== Saccharomyces cerevisiae Ribonucleotide reductase inhibitor protein SML1 (SML1) [Q04964] ==

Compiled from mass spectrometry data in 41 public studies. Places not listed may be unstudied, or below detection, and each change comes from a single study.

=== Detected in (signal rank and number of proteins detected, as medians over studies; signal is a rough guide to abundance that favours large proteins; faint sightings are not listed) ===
cultured cells [#1400 of 3600 (33 studies, middle half 1200 to 1900)]
colonies [#1600 of 2500 (1 study)]
meiotic cells [#1700 of 2600 (1 study)]

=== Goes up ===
42 °C for 60 min vs 25 °C, Hsf1-depleted Msn2/4-deleted cells, in Saccharomyces cerevisiae cells: quantified only in Mutant pellet 42C (n=3)
2 h recovery vs YPE growth, wild type, in Saccharomyces cerevisiae cells: 2.6x (n=3)
nocodazole mitotic arrest (90 min) vs early S-phase (30 min) after release from G1, in W303 Saccharomyces cerevisiae cells synchronized in G1 with alpha factor and released: 4.2x (n=3)
oleate vs glucose as carbon source, in whole cells of Saccharomyces cerevisiae strain BY4741: 2.4x (n=4)
prior heat shock vs no heat shock, 1 h glucose starvation, in haploid Saccharomyces cerevisiae cells grown in SCD medium: 1.9x (n=4)
37 °C vs 23 °C in wild type, in mitochondria isolated from Saccharomyces cerevisiae YPH499 cells: 2.4x (n=4)

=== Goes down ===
ups1Δ vs wild type, in Saccharomyces cerevisiae cells grown in synthetic complete glucose medium: 3.7x (n=4)
Zeocin vs untreated, in wild-type cells, in whole-cell extract of alpha-factor G1-arrested Saccharomyces cerevisiae cells: 2.3x (n=3)
Zeocin vs untreated, in arp8 deletion cells, in whole-cell extract of alpha-factor G1-arrested Saccharomyces cerevisiae cells: 3x (n=3)
Zeocin vs untreated, in nhp6a nhp6b double deletion cells, in whole-cell extract of alpha-factor G1-arrested Saccharomyces cerevisiae cells: 2.8x (n=3)
10 h vs 0 h in sporulation medium, in diploid SK1 budding yeast cells: 1.6x (n=3)
desiccated and rehydrated soluble fraction vs total lysate, in clarified lysate of Saccharomyces cerevisiae BY4742 cells from log-phase culture: 3.9x (n=3)
SPO11 (DNA breaks) vs spo11-Y135F catalytic mutant (no breaks), in meiotic prophase-arrested ndt80 pph3 deletion Saccharomyces cerevisiae diploid cells: 2.6x (n=3)

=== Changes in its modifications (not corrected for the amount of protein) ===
S21 phosphorylation (Q04964): nitrogen starvation vs exponential growth, wild type, in Saccharomyces cerevisiae wild-type cells grown in synthetic dextrose complete medium: 3.8x lower (n=6)
S75 phosphorylation (Q04964): rapamycin for 1 h vs untreated, in npr1 deletion cells, in Saccharomyces cerevisiae cells grown in synthetic dextrose complete medium: 1.8x higher (n=3)
S75 phosphorylation (Q04964): nocodazole mitotic arrest (90 min) vs early S-phase (30 min) after release from G1, in W303 Saccharomyces cerevisiae cells synchronized in G1 with alpha factor and released: 3.2x higher (n=3)
S75 phosphorylation (Q04964): nitrogen starvation vs exponential growth, wild type, in Saccharomyces cerevisiae wild-type cells grown in synthetic dextrose complete medium: 1.8x lower (n=6)
S87 phosphorylation (Q04964): rim15 deletion vs wild type, both treated with rapamycin for 1 h, in Saccharomyces cerevisiae cells grown in synthetic dextrose complete medium: 5.1x lower (n=3)
S87 phosphorylation (Q04964): rapamycin for 1 h vs untreated, in npr1 deletion cells, in Saccharomyces cerevisiae cells grown in synthetic dextrose complete medium: 1.9x higher (n=3)
S87 phosphorylation (Q04964): nocodazole mitotic arrest (90 min) vs early S-phase (30 min) after release from G1, in W303 Saccharomyces cerevisiae cells synchronized in G1 with alpha factor and released: 2.2x higher (n=3)
S87 phosphorylation (Q04964): heat shock vs exponential growth, both untreated, in Saccharomyces cerevisiae cells grown in SD medium: 4.9x higher (n=3)
S87 phosphorylation (Q04964): nitrogen starvation vs exponential growth, wild type, in Saccharomyces cerevisiae wild-type cells grown in synthetic dextrose complete medium: 1.7x lower (n=6)
S92 phosphorylation (Q04964): nocodazole mitotic arrest (90 min) vs early S-phase (30 min) after release from G1, in W303 Saccharomyces cerevisiae cells synchronized in G1 with alpha factor and released: 2.8x higher (n=3)
S92 phosphorylation (Q04964): nitrogen starvation vs exponential growth, wild type, in Saccharomyces cerevisiae wild-type cells grown in synthetic dextrose complete medium: 1.6x lower (n=6)
T22 phosphorylation (Q04964): nitrogen starvation vs exponential growth, wild type, in Saccharomyces cerevisiae wild-type cells grown in synthetic dextrose complete medium: 2.7x lower (n=6)
T27 phosphorylation (Q04964): rapamycin for 1 h vs untreated, in npr1 deletion cells, in Saccharomyces cerevisiae cells grown in synthetic dextrose complete medium: 1.8x higher (n=3)